Title: Dedicator of cytokinesis 8 (DOCK8) in Sus scrofa [A0A287AMB8]

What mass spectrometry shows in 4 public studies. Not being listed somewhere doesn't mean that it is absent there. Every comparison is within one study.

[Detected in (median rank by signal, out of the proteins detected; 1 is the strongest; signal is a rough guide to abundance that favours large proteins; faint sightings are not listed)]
* peripheral blood mononuclear cells	no. 180 of 2800 (1 study)
* stomach fundus	no. 1700 of 2400 (1 study)
* lung	no. 3100 of 6100 (1 study)
* lung	no. 2700 of 4600 (1 study)